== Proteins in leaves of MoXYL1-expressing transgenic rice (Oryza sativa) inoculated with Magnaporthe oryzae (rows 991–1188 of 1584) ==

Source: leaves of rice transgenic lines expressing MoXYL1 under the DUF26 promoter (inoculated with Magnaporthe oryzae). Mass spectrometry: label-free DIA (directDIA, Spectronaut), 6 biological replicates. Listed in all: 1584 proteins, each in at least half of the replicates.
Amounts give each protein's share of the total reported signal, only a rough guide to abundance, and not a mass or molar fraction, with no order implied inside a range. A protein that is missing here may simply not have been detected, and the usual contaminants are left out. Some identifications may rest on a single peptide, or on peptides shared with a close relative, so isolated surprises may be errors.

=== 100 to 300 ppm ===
gene,description
ADF4,Actin-depolymerizing factor 4
AMT1-1,Ammonium transporter 1 member 1
BGLU13,Beta-glucosidase 13
BIO3-BIO1,"Bifunctional dethiobiotin synthetase/7,8-diamino-pelargonic acid aminotransferase, mitochondrial"
BSL2,Serine/threonine-protein phosphatase BSL2 homolog
CARM1,Probable histone-arginine methyltransferase CARM1
CBP3,Serine carboxypeptidase 3
CHLH,"Magnesium-chelatase subunit ChlH, chloroplastic"
COI2,Coronatine-insensitive protein homolog 2
CPK19,Calcium-dependent protein kinase 19
CYN,Cyanate hydratase
ENODL18,Early nodulin-like protein 18
FTSH8,"ATP-dependent zinc metalloprotease FTSH 8, mitochondrial"
GF14A,14-3-3-like protein GF14-A
GRXS7,"Monothiol glutaredoxin-S7, chloroplastic"
HDAC1,Histone deacetylase 1
HSP81-1,Heat shock protein 81-1
ILL5,IAA-amino acid hydrolase ILR1-like 5
IRL7,Plant intracellular Ras-group-related LRR protein 7
ISA3,"Isoamylase 3, chloroplastic"
ITPK6,Inositol-tetrakisphosphate 1-kinase 6
LOC_Os03g01210,Os03g0101800 protein
LOC_Os03g04240,glutathione transferase
LOC_Os03g09140,"Ras-related protein Rab-6A, putative, expressed"
LOC_Os03g10060,Small ribosomal subunit protein uS10c
LOC_Os03g13540,Purple acid phosphatase
LOC_Os03g15900,"SH3 domain containing protein, expressed"
LOC_Os03g17010,"RNA and export factor-binding protein, putative, expressed"
LOC_Os03g17020,"ARF GAP-like zinc finger-containing protein ZIGA2, putative, expressed"
LOC_Os03g17180,"ABC transporter family protein, putative, expressed"
LOC_Os03g19690,Expressed protein
LOC_Os03g19890,"ETC complex I subunit conserved region family protein, expressed"
LOC_Os03g22730,Nucleolar protein 58
LOC_Os03g25970,"KH domain-containing protein, putative, expressed"
LOC_Os03g27460,"DnaJ domain containing protein, expressed"
LOC_Os03g30790,"SPFH domain protein 2, putative, expressed"
LOC_Os03g38230,"Membrane-associated zinc metalloprotease family protein, expressed"
LOC_Os03g44620,"DnaJ protein, putative"
LOC_Os03g48480,Os03g0691400 protein
LOC_Os03g51950,Expressed protein
LOC_Os03g56840,Obg-like ATPase 1
LOC_Os03g62510,"FAD dependent oxidoreductase family protein, expressed"
LOC_Os03g64170,"GDSL-like Lipase/Acylhydrolase family protein, expressed"
LOC_Os09g27210,phospholipid:diacylglycerol acyltransferase
LOC_Os10g02490,"NADH-dependent oxidoreductase 2, putative, expressed"
LOC_Os10g07229,"Alcohol dehydrogenase 2, putative, expressed"
LOC_Os10g09990,Glycosyltransferase
LOC_Os10g25780,Delta(24)-sterol reductase
LOC_Os10g32400,"PsbP family protein, expressed"
LOC_Os10g32730,riboflavin kinase
LOC_Os10g38780,Glutathione S-transferase
LOC_Os10g39010,Os10g0534500 protein
LOC_Os10g39620,"Ubiquitin family protein, expressed"
LOC_Os10g41440,"KH domain-containing protein, putative, expressed"
LOC_Os11g01600,"Macrophage migration inhibitory factor family protein, expressed"
LOC_Os11g06390,Actin
LOC_Os11g13750,Expressed protein
LOC_Os11g43250,"Leucine Rich Repeat family protein, expressed"
LOC_Os11g45990,Os11g0687100 protein
LOC_Os12g07450,Os12g0172500 protein
LOC_Os12g08170,Dihydrolipoamide acetyltransferase component of pyruvate dehydrogenase complex
LOC_Os12g16350,3-hydroxyisobutyryl-CoA hydrolase
LOC_Os12g28137,"ATPase, AAA family protein"
LOC_Os12g33020,"Mitochondrial import inner membrane translocase subunit Tim17/Tim22/Tim23 family protein, putative, expressed"
LOC_Os12g37260,Lipoxygenase
LOC_Os12g43520,"CbbY protein, putative, expressed"
MKK1,Mitogen-activated protein kinase kinase 1
NCL1,Sodium/calcium exchanger NCL1
Os01g0197200,DEAD-box ATP-dependent RNA helicase 20
Os01g0803200,Cysteine proteinase inhibitor 1
Os01g0917400,Zinc finger CCCH domain-containing protein 12
Os02g0194200,Zinc finger CCCH domain-containing protein 14
Os02g0805200,Proliferating cell nuclear antigen
Os04g0674400,Anamorsin homolog 1
Os06g0701100,Eukaryotic initiation factor 4A-1
Os07g0147900,"Ferredoxin--NADP reductase, embryo isozyme, chloroplastic"
Os07g0570700,"Ribosome-recycling factor, chloroplastic"
Os09g0533100,Pantothenate kinase 2
Os11g0472000,Zinc finger CCCH domain-containing protein 63
Os12g0145700,"Pyruvate kinase 2, cytosolic"
OSK3,Serine/threonine protein kinase OSK3
PAD1,Proteasome subunit alpha type-7-B
PAS2B/PAS2A,Very-long-chain (3R)-3-hydroxyacyl-CoA dehydratase PASTICCINO 2B
PDIL1-4,Protein disulfide isomerase-like 1-4
PP2A2,Serine/threonine-protein phosphatase PP2A-2 catalytic subunit
PP2A3,Serine/threonine-protein phosphatase PP2A-3 catalytic subunit
RBP-P,RNA-binding protein P
RPL10A,Large ribosomal subunit protein uL1
RSZP21,Serine/arginine-rich splicing factor RSZ21
SDH5,"Succinate dehydrogenase subunit 5, mitochondrial"
SERR,Serine racemase
SSII-2,"Soluble starch synthase 2-2, chloroplastic/amyloplastic"
SUS5,Sucrose synthase 5
SUS6,Sucrose synthase 6
UAM2,Probable inactive UDP-arabinopyranose mutase 2
UREG,Urease accessory protein G
WDL1,GDSL esterase/lipase WDL1

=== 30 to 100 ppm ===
gene,description
ACBP4,Acyl-CoA-binding domain-containing protein 4
AGO2,Protein argonaute 2
AP25,Aspartyl protease 25
API5,Apoptosis inhibitor 5-like protein API5
AT7,Acyl transferase 7
BADH1,Betaine aldehyde dehydrogenase 1
BASS2,"Probable sodium/metabolite cotransporter BASS2, chloroplastic"
BGLU27,Beta-glucosidase 27
BGLU4,Beta-glucosidase 4
CDKF-2,Putative cyclin-dependent kinase F-2
CERK1,Chitin elicitor receptor kinase 1
CLPD1,"Chaperone protein ClpD1, chloroplastic"
CPK20,Calcium-dependent protein kinase 20
CPR2,NADPH--cytochrome P450 reductase 2
DAPB1,"Probable 4-hydroxy-tetrahydrodipicolinate reductase 1, chloroplastic"
DVR,"Divinyl chlorophyllide a 8-vinyl-reductase, chloroplastic"
EGY3,"Probable zinc metalloprotease EGY3, chloroplastic"
ETFB,"Electron transfer flavoprotein subunit beta, mitochondrial"
FAHD2,"Oxaloacetate tautomerase FAHD2, mitochondrial"
GER7,Germin-like protein 3-7
IRX14,"Probable beta-1,4-xylosyltransferase IRX14"
LOC_Os03g03180,Os03g0123600 protein
LOC_Os03g04960,cysteine--tRNA ligase
LOC_Os03g07440,Os03g0170500 protein
LOC_Os03g11120,methionine--tRNA ligase
LOC_Os03g12360,"alpha,alpha-trehalose-phosphate synthase (UDP-forming)"
LOC_Os03g13110,"Transposon protein, putative, Mariner sub-class"
LOC_Os03g24580,ER membrane protein complex subunit 4
LOC_Os03g25440,Expressed protein
LOC_Os03g26630,Os03g0383800 protein
LOC_Os03g31400,RING-type E3 ubiquitin transferase
LOC_Os03g31570,Os03g0430000 protein
LOC_Os03g37970,60S ribosomal protein L13
LOC_Os03g42950,"Retrotransposon protein, putative, Ty3-gypsy subclass"
LOC_Os03g48140,"Unconventional myosin heavy chain, putative, expressed"
LOC_Os03g48710,Expressed protein
LOC_Os03g48850,valine--tRNA ligase
LOC_Os03g48920,Expressed protein
LOC_Os03g51140,"HEAT repeat family protein, expressed"
LOC_Os03g51220,"Myb-like DNA-binding domain containing protein, expressed"
LOC_Os03g55270,Os03g0760600 protein
LOC_Os03g61710,"Galactokinase, putative, expressed"
LOC_Os03g61990,Os03g0836200 protein
LOC_Os03g62020,Harpin-induced protein 1 containing protein
LOC_Os03g62750,"ARTEMIS protein, chloroplast, putative, expressed"
LOC_Os03g63480,"Ankyrin repeat domain protein 2, putative, expressed"
LOC_Os03g63590,"Cleavage and polyadenylation specificity factor, 73 kDa subunit, putative, expressed"
LOC_Os10g02480,"NADH-dependent oxidoreductase 2, putative, expressed"
LOC_Os10g33230,Os10g0470900 protein
LOC_Os10g34030,"Zinc finger, C3HC4 type family protein, expressed"
LOC_Os10g36848,"Cytochrome P450 84A1, putative, expressed"
LOC_Os10g39440,"Hexose transporter, putative, expressed"
LOC_Os11g03050,ethanolamine-phosphate cytidylyltransferase
LOC_Os11g04220,"HEAT repeat family protein, expressed"
LOC_Os11g04980,Long-chain-fatty-acid--CoA ligase
LOC_Os11g25454,Glycosyltransferase
LOC_Os11g35160,"Retrotransposon protein, putative, unclassified"
LOC_Os11g35690,"Retrotransposon protein, putative, unclassified"
LOC_Os11g39450,"Protein kinase domain containing protein, expressed"
LOC_Os11g41160,phosphoserine phosphatase
LOC_Os11g41900,1-acylglycerol-3-phosphate O-acyltransferase
LOC_Os11g42420,Nuclear pore complex protein
LOC_Os12g06640,Expressed protein
LOC_Os12g24080,HECT-type E3 ubiquitin transferase
LOC_Os12g43430,Os12g0629700 protein
LOC_Os12g43600,"Glycine-rich RNA-binding protein GRP1A, putative, expressed"
LYP6,LysM domain-containing GPI-anchored protein LYP6
MSBP2,Membrane steroid-binding protein 2
MTK2,Methylthioribose kinase 2
Os01g0270100,Cysteine proteinase inhibitor 12
Os01g0290100,Putative L-cysteine desulfhydrase 1
Os01g0622300,"Uroporphyrinogen decarboxylase 1, chloroplastic"
Os01g0911100,DEAD-box ATP-dependent RNA helicase 30
Os02g0639900,"Thioredoxin M1, chloroplastic"
Os03g0117800,"Protein-ribulosamine 3-kinase, chloroplastic"
Os04g0533000,DEAD-box ATP-dependent RNA helicase 6
Os05g0108800,Cytochrome b5
Os06g0265000,Asparagine synthetase [glutamine-hydrolyzing] 2
Os06g0617800,"Ribose-phosphate pyrophosphokinase 2, chloroplastic"
Os06g0651600,Probable protein phosphatase 2C 58
Os07g0689300,"Lon protease homolog, mitochondrial"
Os08g0176100,Phosphopantothenate--cysteine ligase 2
Os10g0516300,"Electron transfer flavoprotein-ubiquinone oxidoreductase, mitochondrial"
Os12g0285500,Probable Ufm1-specific protease
PDRP1,"Probable pyruvate, phosphate dikinase regulatory protein, chloroplastic"
PDX12,Probable pyridoxal 5'-phosphate synthase subunit PDX1.2
PIP1-3,Aquaporin PIP 1-3
PL10A,DEAD-box ATP-dependent RNA helicase 37
RHD3,Protein ROOT HAIR DEFECTIVE 3
RPL5,Large ribosomal subunit protein uL5c
SDH6,"Succinate dehydrogenase subunit 6, mitochondrial"
SPPL4,Signal peptide peptidase-like 4
SSRP1-A,FACT complex subunit SSRP1-A
TIC62,"Protein TIC 62, chloroplastic"
TIF3K1,Eukaryotic translation initiation factor 3 subunit K
TPT,"Triose phosphate/phosphate translocator TPT, chloroplastic"
TRS130,Trafficking protein particle complex II-specific subunit 130 homolog
UBC5B,Ubiquitin-conjugating enzyme E2 5B
USP,UDP-sugar pyrophosphorylase
VLN5,Villin-5
XAX1,"Beta-1,2-xylosyltransferease XAX1"